**LTV1 LTV1 ribosome biogenesis factor, Chlorocebus sabaeus [A0A0D9RWZ5]**

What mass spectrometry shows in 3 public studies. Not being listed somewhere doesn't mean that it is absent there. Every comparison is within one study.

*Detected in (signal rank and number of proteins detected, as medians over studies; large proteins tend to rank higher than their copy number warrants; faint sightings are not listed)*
- Vero E6 cells (Chlorocebus sabaeus with Severe acute respiratory syndrome coronavirus 2); no. 2400 of 5200 (2 studies, 1600 to 3100)
- Vero E6 cells; no. 2400 of 5100 (2 studies, 2100 to 2700)
- COS-7 cells; no. 4600 of 7900 (1 study)